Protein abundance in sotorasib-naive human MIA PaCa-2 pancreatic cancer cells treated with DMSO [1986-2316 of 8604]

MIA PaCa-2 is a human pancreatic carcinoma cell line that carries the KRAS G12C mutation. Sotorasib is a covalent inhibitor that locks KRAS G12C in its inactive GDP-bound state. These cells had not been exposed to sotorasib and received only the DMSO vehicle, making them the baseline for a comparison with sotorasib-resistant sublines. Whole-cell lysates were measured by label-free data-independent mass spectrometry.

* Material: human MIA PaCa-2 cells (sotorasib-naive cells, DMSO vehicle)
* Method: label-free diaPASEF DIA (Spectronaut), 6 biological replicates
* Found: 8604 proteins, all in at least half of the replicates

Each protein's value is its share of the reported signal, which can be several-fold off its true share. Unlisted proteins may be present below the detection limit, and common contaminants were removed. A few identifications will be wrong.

rank	gene	protein	abundance (ppm)
1986	SPCS3	Signal peptidase complex subunit 3	55
1987	PAF1	RNA polymerase II-associated factor 1 homolog	55
1988	ACP1	Low molecular weight phosphotyrosine protein phosphatase	55
1989	TERF2IP	Telomeric repeat-binding factor 2-interacting protein 1	55
1990	HINT2	Adenosine 5'-monophosphoramidase HINT2	55
1991	PREP	Prolyl endopeptidase	55
1992	FDFT1	Squalene synthase	55
1993	COX7A2L	Cytochrome c oxidase subunit 7A2-like, mitochondrial	55
1994	TOMM6	Mitochondrial import receptor subunit TOM6 homolog	55
1995	VAPB	Vesicle-associated membrane protein-associated protein B/C	55
1996	EXOSC1	Exosome complex component CSL4	55
1997	PPIL1	Peptidyl-prolyl cis-trans isomerase-like 1	55
1998	DYNC1I2	Cytoplasmic dynein 1 intermediate chain 2	55
1999	KPNA3	Importin subunit alpha-4	55
2000	HSD17B4	Peroxisomal multifunctional enzyme type 2	55
2001	AGK	Acylglycerol kinase, mitochondrial	55
2002	ECHDC1	Ethylmalonyl-CoA decarboxylase	55
2003	PSAP	Prosaposin	55
2004	TACO1	Translational activator of cytochrome c oxidase 1	55
2005	CCNK	Cyclin-K	55
2006	UBAP2L	Ubiquitin-associated protein 2-like	55
2007	CD9	CD9 antigen	55
2008	CDC123	Translation initiation factor eIF2 assembly protein	55
2009	ACSF3	Malonate--CoA ligase ACSF3, mitochondrial	55
2010	CAB39	Calcium-binding protein 39	55
2011	IDH3G	Isocitrate dehydrogenase [NAD] subunit gamma, mitochondrial	55
2012	EXOSC8	Exosome complex component RRP43	55
2013	SRI	Sorcin	55
2014	ELOC	Elongin-C	55
2015	MRPL16	Large ribosomal subunit protein uL16m	54
2016	MRPL20	Large ribosomal subunit protein bL20m	54
2017	CHCHD2	Coiled-coil-helix-coiled-coil-helix domain-containing protein 2	54
2018	HSPA13	Heat shock 70 kDa protein 13	54
2019	UBIAD1	UbiA prenyltransferase domain-containing protein 1	54
2020	ARL8B	ADP-ribosylation factor-like protein 8B	54
2021	LSM8	U6 snRNA-associated Sm-like protein LSm8	54
2022	NGDN	Neuroguidin	54
2023	ARMCX3	Armadillo repeat-containing X-linked protein 3	54
2024	VPS4B	Vacuolar protein sorting-associated protein 4B	54
2025	PRKACA	cAMP-dependent protein kinase catalytic subunit alpha	54
2026	PGM1	Phosphoglucomutase-1	54
2027	RACGAP1	Rac GTPase-activating protein 1	54
2028	NAA10	N-alpha-acetyltransferase 10	54
2029	BCKDHA	2-oxoisovalerate dehydrogenase subunit alpha, mitochondrial	54
2030	METAP1	Methionine aminopeptidase 1	54
2031	LPCAT3	Lysophospholipid acyltransferase 5	54
2032	ALDH2	Aldehyde dehydrogenase, mitochondrial	54
2033	CTBP1	C-terminal-binding protein 1	54
2034	RUFY1	RUN and FYVE domain-containing protein 1	54
2035	STAT1	Signal transducer and activator of transcription 1-alpha/beta	54
2036	PMVK	Phosphomevalonate kinase	54
2037	IMPDH1	Inosine-5'-monophosphate dehydrogenase 1	54
2038	RAB31	Ras-related protein Rab-31	54
2039	ANKFY1	Rabankyrin-5	54
2040	TIAL1	Nucleolysin TIAR	54
2041	EBP	3-beta-hydroxysteroid-Delta(8),Delta(7)-isomerase	54
2042	TIPRL	TIP41-like protein	54
2043	PITPNB	Phosphatidylinositol transfer protein beta isoform	54
2044	MRI1	Methylthioribose-1-phosphate isomerase	54
2045	EMC2	ER membrane protein complex subunit 2	53
2046	P4HA1	Prolyl 4-hydroxylase subunit alpha-1	53
2047	HBS1L	HBS1-like protein	53
2048	POGZ	Pogo transposable element with ZNF domain	53
2049	IGF2R	Cation-independent mannose-6-phosphate receptor	53
2050	NARS2	Asparaginyl-tRNA synthetase	53
2051	APEH	Acylamino-acid-releasing enzyme	53
2052	SENP3	Sentrin-specific protease 3	53
2053	RNF7	RING-box protein 2	53
2054	RPF1	Ribosome production factor 1	53
2055	STAG2	Cohesin subunit SA-2	53
2056	NHERF1	Na(+)/H(+) exchange regulatory cofactor NHE-RF1	53
2057	MTFP1	Mitochondrial fission process protein 1	53
2058	HELLS	Lymphoid-specific helicase	53
2059	CD320	CD320 antigen	53
2060	LAMTOR4	Ragulator complex protein LAMTOR4	53
2061	CLN3	Battenin	53
2062	AUP1	Lipid droplet-regulating VLDL assembly factor AUP1	53
2063	SNX17	Sorting nexin-17	53
2064	HSP90AA4P	Putative heat shock protein HSP 90-alpha A4	53
2065	ENAH	Protein enabled homolog	53
2066	QSOX2	Sulfhydryl oxidase 2	53
2067	TOPBP1	DNA topoisomerase 2-binding protein 1	53
2068	SPRY4	Protein sprouty homolog 4	53
2069	AK6	Adenylate kinase isoenzyme 6	53
2070	MANBA	Beta-mannosidase	53
2071	CHP1	Calcineurin B homologous protein 1	53
2072	DHX33	ATP-dependent RNA helicase DHX33	53
2073	ELP1	Elongator complex protein 1	52
2074	POLR2I	DNA-directed RNA polymerase II subunit RPB9	52
2075	QDPR	Dihydropteridine reductase	52
2076	SOAT1	Sterol O-acyltransferase 1	52
2077	GTF2H4	General transcription factor IIH subunit 4	52
2078	SEC13	Protein SEC13 homolog	52
2079	BCAS2	Pre-mRNA-splicing factor SPF27	52
2080	NELFB	Negative elongation factor B	52
2081	SHROOM3	Protein Shroom3	52
2082	PTGR1	Prostaglandin reductase 1	52
2083	TWF2	Twinfilin-2	52
2084	THOC1	THO complex subunit 1	52
2085	DPP3	Dipeptidyl peptidase 3	52
2086	AMFR	E3 ubiquitin-protein ligase AMFR	52
2087	TMEM14C	Transmembrane protein 14C	52
2088	SEC62	Translocation protein SEC62	52
2089	RWDD1	RWD domain-containing protein 1	52
2090	SEPTIN10	Septin-10	52
2091	LNPEP	Leucyl-cystinyl aminopeptidase	52
2092	YRDC	Threonylcarbamoyl-AMP synthase	52
2093	MRPL10	Large ribosomal subunit protein uL10m	52
2094	UBE2Z	Ubiquitin-conjugating enzyme E2 Z	52
2095	POLR2H	DNA-directed RNA polymerases I, II, and III subunit RPABC3	52
2096	CNN2	Calponin-2	52
2097	HAT1	Histone acetyltransferase type B catalytic subunit	52
2098	PRTFDC1	Phosphoribosyltransferase domain-containing protein 1	52
2099	CMC1	COX assembly mitochondrial protein homolog	52
2100	BRAT1	Integrator complex assembly factor BRAT1	52
2101	FHL2	Four and a half LIM domains protein 2	52
2102	CZIB	CXXC motif containing zinc binding protein	52
2103	PODXL	Podocalyxin	52
2104	HDAC1	Histone deacetylase 1	52
2105	SMARCA4	SWI/SNF related, matrix associated, actin dependent regulator of chromatin, subfamily a, member 4	52
2106	KATNAL2	Katanin p60 ATPase-containing subunit A-like 2	52
2107	HCCS	Holocytochrome c-type synthase	52
2108	UBXN7	UBX domain-containing protein 7	52
2109	DHX36	ATP-dependent DNA/RNA helicase DHX36	52
2110	CBS	Cystathionine beta-synthase	52
2111	ZC3H13	Zinc finger CCCH domain-containing protein 13	52
2112	HEATR3	HEAT repeat-containing protein 3	52
2113	COX7A2	Cytochrome c oxidase subunit 7A2, mitochondrial	52
2114	CTPS2	CTP synthase 2	52
2115	DHX38	Pre-mRNA-splicing factor ATP-dependent RNA helicase PRP16	52
2116	DCUN1D1	DCN1-like protein 1	52
2117	UQCRQ	Cytochrome b-c1 complex subunit 8	51
2118	HEXIM1	Protein HEXIM1	51
2119	MTCH1	Mitochondrial carrier homolog 1	51
2120	PREB	Guanine nucleotide-exchange factor SEC12	51
2121	VRK1	Serine/threonine-protein kinase VRK1	51
2122	NUDT1	Oxidized purine nucleoside triphosphate hydrolase	51
2123	ELOVL5	Very long chain fatty acid elongase 5	51
2124	SRSF4	Serine/arginine-rich splicing factor 4	51
2125	RNF20	E3 ubiquitin-protein ligase BRE1A	51
2126	NDUFAF2	NADH dehydrogenase [ubiquinone] 1 alpha subcomplex assembly factor 2	51
2127	GFPT1	Glutamine--fructose-6-phosphate aminotransferase [isomerizing] 1	51
2128	EXOSC9	Exosome complex component RRP45	51
2129	AP3M2	AP-3 complex subunit mu-2	51
2130	SFI1	Protein SFI1 homolog	51
2131	RBM15	RNA-binding protein 15	51
2132	TIMM22	Mitochondrial import inner membrane translocase subunit Tim22	51
2133	ATP6V0A1	V-type proton ATPase 116 kDa subunit a 1	51
2134	CCDC59	Thyroid transcription factor 1-associated protein 26	51
2135	REEP5	Receptor expression-enhancing protein 5	51
2136	ALDH5A1	Succinate-semialdehyde dehydrogenase, mitochondrial	51
2137	ACOX1	Peroxisomal acyl-coenzyme A oxidase 1	51
2138	TMX3	Protein disulfide-isomerase TMX3	51
2139	GEMIN4	Gem-associated protein 4	51
2140	MTX2	Metaxin-2	51
2141	HMMR	Hyaluronan mediated motility receptor	51
2142	KIF11	Kinesin-like protein KIF11	51
2143	DDAH2	Putative hydrolase DDAH2	51
2144	LSM4	U6 snRNA-associated Sm-like protein LSm4	51
2145	ILVBL	2-hydroxyacyl-CoA lyase 2	51
2146	DIAPH1	Protein diaphanous homolog 1	51
2147	NXT1	NTF2-related export protein 1	51
2148	BPNT1	3'(2'),5'-bisphosphate nucleotidase 1	50
2149	AAMP	Angio-associated migratory cell protein	50
2150	NDC80	Kinetochore protein NDC80 homolog	50
2151	ADISSP	Adipose-secreted signaling protein	50
2152	AHCYL1	S-adenosylhomocysteine hydrolase-like protein 1	50
2153	EEA1	Early endosome antigen 1	50
2154	DPP4	Dipeptidyl peptidase 4	50
2155	EFHD2	EF-hand domain-containing protein D2	50
2156	QPCTL	Glutaminyl-peptide cyclotransferase-like protein	50
2157	ARL2BP	ADP-ribosylation factor-like protein 2-binding protein	50
2158	NUCKS1	Nuclear ubiquitous casein and cyclin-dependent kinase substrate 1	50
2159	UBE2V2	Ubiquitin-conjugating enzyme E2 variant 2	50
2160	ABCB1	ATP-dependent translocase ABCB1	50
2161	ACAD11	Acyl-CoA dehydrogenase family member 11	50
2162	CGAS	Cyclic GMP-AMP synthase	50
2163	AGPAT5	1-acyl-sn-glycerol-3-phosphate acyltransferase epsilon	50
2164	EMC7	Endoplasmic reticulum membrane protein complex subunit 7	50
2165	ECE1	Endothelin-converting enzyme 1	50
2166	LARP4	La-related protein 4	50
2167	ARHGEF2	Rho guanine nucleotide exchange factor 2	50
2168	PTAR1	Protein prenyltransferase alpha subunit repeat-containing protein 1	50
2169	BLTP3B	Bridge-like lipid transfer protein family member 3B	50
2170	IKBIP	Inhibitor of nuclear factor kappa-B kinase-interacting protein	50
2171	SPC24	Kinetochore protein Spc24	50
2172	NCAPH	Condensin complex subunit 2	50
2173	HTRA2	Serine protease HTRA2, mitochondrial	50
2174	CBFB	Core-binding factor subunit beta	49
2175	NCK1	SH2/SH3 adapter protein NCK1	49
2176	UTP6	U3 small nucleolar RNA-associated protein 6 homolog	49
2177	NCBP2	Nuclear cap-binding protein subunit 2	49
2178	PPP1R7	Protein phosphatase 1 regulatory subunit 7	49
2179	MYG1	MYG1 exonuclease	49
2180	SNX5	Sorting nexin-5	49
2181	SDAD1	Protein SDA1 homolog	49
2182	TMEM11	Transmembrane protein 11, mitochondrial	49
2183	TMEM126A	Transmembrane protein 126A	49
2184	GNE	Bifunctional UDP-N-acetylglucosamine 2-epimerase/N-acetylmannosamine kinase	49
2185	UNC119	Protein unc-119 homolog A	49
2186	OXCT1	Succinyl-CoA:3-ketoacid coenzyme A transferase 1, mitochondrial	49
2187	RTF1	RNA polymerase-associated protein RTF1 homolog	49
2188	COQ9	Ubiquinone biosynthesis protein COQ9, mitochondrial	49
2189	MGST3	Glutathione S-transferase 3, mitochondrial	49
2190	HGH1	Protein HGH1 homolog	49
2191	MGAT2	Alpha-1,6-mannosyl-glycoprotein 2-beta-N-acetylglucosaminyltransferase	49
2192	STX4	Syntaxin-4	49
2193	SEPHS1	Selenide, water dikinase 1	49
2194	PTPRF	Receptor-type tyrosine-protein phosphatase F	49
2195	INTS13	Integrator complex subunit 13	49
2196	THEM6	Protein THEM6	49
2197	REXO4	RNA exonuclease 4	49
2198	PATL1	Protein PAT1 homolog 1	49
2199	CHMP5	Charged multivesicular body protein 5	49
2200	CHD1	Chromodomain-helicase-DNA-binding protein 1	49
2201	PEPD	Xaa-Pro dipeptidase	49
2202	SNRPB	Small nuclear ribonucleoprotein-associated proteins B and B'	49
2203	COASY	Bifunctional coenzyme A synthase	49
2204	UBR5	E3 ubiquitin-protein ligase UBR5	49
2205	NFS1	Cysteine desulfurase	49
2206	SCP2	Sterol carrier protein 2	49
2207	RBM26	RNA-binding protein 26	49
2208	ABCB7	Iron-sulfur clusters transporter ABCB7, mitochondrial	49
2209	GATB	Glutamyl-tRNA(Gln) amidotransferase subunit B, mitochondrial	49
2210	ANKHD1	Ankyrin repeat and KH domain-containing protein 1	48
2211	ECI1	Enoyl-CoA delta isomerase 1, mitochondrial	48
2212	AP3M1	AP-3 complex subunit mu-1	48
2213	DNAH6	Dynein axonemal heavy chain 6	48
2214	ZPR1	Zinc finger protein ZPR1	48
2215	RANBP3	Ran-binding protein 3	48
2216	DHODH	Dihydroorotate dehydrogenase (quinone), mitochondrial	48
2217	DDX31	ATP-dependent DNA helicase DDX31	48
2218	SPOUT1	28S rRNA (uridine-N(3))-methyltransferase	48
2219	SIN3A	Paired amphipathic helix protein Sin3a	48
2220	RRP15	RRP15-like protein	48
2221	DUSP3	Dual specificity protein phosphatase 3	48
2222	FKBP1A	Peptidyl-prolyl cis-trans isomerase FKBP1A	48
2223	NT5DC1	5'-nucleotidase domain-containing protein 1	48
2224	PSMG2	Proteasome assembly chaperone 2	48
2225	UBE3C	Ubiquitin-protein ligase E3C	48
2226	C1orf226	Uncharacterized protein C1orf226	48
2227	VAMP2	Vesicle-associated membrane protein 2	48
2228	CCNL1	Cyclin-L1	48
2229	PTPMT1	Phosphatidylglycerophosphatase and protein-tyrosine phosphatase 1	48
2230	RABGGTB	Geranylgeranyl transferase type-2 subunit beta	48
2231	TSPAN3	Tetraspanin-3	48
2232	TXNDC9	Thioredoxin domain-containing protein 9	48
2233	RAB3GAP2	Rab3 GTPase-activating protein non-catalytic subunit	48
2234	TMED4	Transmembrane emp24 domain-containing protein 4	48
2235	NDUFA12	NADH dehydrogenase [ubiquinone] 1 alpha subcomplex subunit 12	48
2236	ERCC6L	DNA excision repair protein ERCC-6-like	48
2237	CCDC134	Coiled-coil domain-containing protein 134	48
2238	WDHD1	WD repeat and HMG-box DNA-binding protein 1	47
2239	PHF6	PHD finger protein 6	47
2240	MRPS18B	Small ribosomal subunit protein mS40	47
2241	ATG3	Ubiquitin-like-conjugating enzyme ATG3	47
2242	PPP1R14B	Protein phosphatase 1 regulatory subunit 14B	47
2243	GALNT2	Polypeptide N-acetylgalactosaminyltransferase 2	47
2244	SLC35A4	SLC35A4 upstream open reading frame protein	47
2245	FOXK2	Forkhead box protein K2	47
2246	MRPL55	Large ribosomal subunit protein mL55	47
2247	SCARB2	Lysosome membrane protein 2	47
2248	ECI2	Enoyl-CoA delta isomerase 2	47
2249	TRRAP	Transformation/transcription domain associated protein	47
2250	MRPS6	Small ribosomal subunit protein bS6m	47
2251	MRPL50	Large ribosomal subunit protein mL50	47
2252	DHX8	ATP-dependent RNA helicase DHX8	47
2253	XPNPEP1	Xaa-Pro aminopeptidase 1	47
2254	SLC7A1	High affinity cationic amino acid transporter 1	47
2255	THAP11	THAP domain-containing protein 11	47
2256	SLC12A2	Solute carrier family 12 member 2	47
2257	RBM27	RNA-binding protein 27	47
2258	MIPEP	Mitochondrial intermediate peptidase	47
2259	ARHGAP1	Rho GTPase-activating protein 1	47
2260	RFC3	Replication factor C subunit 3	47
2261	NCSTN	Nicastrin	47
2262	THOC5	THO complex subunit 5	47
2263	USP15	Ubiquitin carboxyl-terminal hydrolase 15	47
2264	MARCHF5	E3 ubiquitin-protein ligase MARCHF5	47
2265	DOCK11	Dedicator of cytokinesis protein 11	47
2266	PDYN	Proenkephalin-B	47
2267	SPTLC2	Serine palmitoyltransferase 2	47
2268	NCBP3	Nuclear cap-binding protein subunit 3	47
2269	CLTB	Clathrin light chain B	47
2270	SEC16A	Protein transport protein Sec16A	46
2271	DHX35	Probable ATP-dependent RNA helicase DHX35	46
2272	PPT1	Palmitoyl-protein thioesterase 1	46
2273	MVD	Diphosphomevalonate decarboxylase	46
2274	AK3	GTP:AMP phosphotransferase AK3, mitochondrial	46
2275	LSM12	Protein LSM12	46
2276	GAR1	H/ACA ribonucleoprotein complex subunit 1	46
2277	GTF2H2	General transcription factor IIH subunit 2	46
2278	MEPCE	7SK snRNA methylphosphate capping enzyme	46
2279	RSL24D1	Probable ribosome biogenesis protein RLP24	46
2280	AKT1S1	Proline-rich AKT1 substrate 1	46
2281	ATP2B4	Plasma membrane calcium-transporting ATPase 4	46
2282	CLPB	Mitochondrial disaggregase	46
2283	ATAD1	Outer mitochondrial transmembrane helix translocase	46
2284	UBXN4	UBX domain-containing protein 4	46
2285	ABT1	Activator of basal transcription 1	46
2286	NVL	Nuclear valosin-containing protein-like	46
2287	CLPTM1L	Lipid scramblase CLPTM1L	46
2288	CRKL	Crk-like protein	46
2289	USP13	Ubiquitin carboxyl-terminal hydrolase 13	46
2290	NOSIP	Nitric oxide synthase-interacting protein	46
2291	MRPL53	Large ribosomal subunit protein mL53	46
2292	TTYH3	Protein tweety homolog 3	46
2293	MRPL40	Large ribosomal subunit protein mL40	46
2294	RAD21	Double-strand-break repair protein rad21 homolog	46
2295	MRM3	rRNA methyltransferase 3, mitochondrial	46
2296	RAB5A	Ras-related protein Rab-5A	46
2297	UBXN1	UBX domain-containing protein 1	46
2298	USP9X	ubiquitinyl hydrolase 1	46
2299	PFN2	Profilin-2	46
2300	PI4K2A	Phosphatidylinositol 4-kinase type 2-alpha	46
2301	NOL8	Nucleolar protein 8	46
2302	FNDC3B	Fibronectin type III domain-containing protein 3B	45
2303	HMCES	Abasic site processing protein HMCES	45
2304	RP2	Protein XRP2	45
2305	CLK1	Dual specificity protein kinase CLK1	45
2306	SLC27A4	Long-chain fatty acid transport protein 4	45
2307	CMBL	Carboxymethylenebutenolidase homolog	45
2308	CASP8	Caspase-8	45
2309	NQO2	Ribosyldihydronicotinamide dehydrogenase [quinone]	45
2310	ZRANB2	Zinc finger Ran-binding domain-containing protein 2	45
2311	KRI1	Protein KRI1 homolog	45
2312	PPP1CB	Serine/threonine-protein phosphatase PP1-beta catalytic subunit	45
2313	RNMT	mRNA cap guanine-N(7) methyltransferase	45
2314	MICALL2	MICAL-like protein 2	45
2315	RRP36	Ribosomal RNA processing protein 36 homolog	45
2316	TOR4A	Torsin-4A	45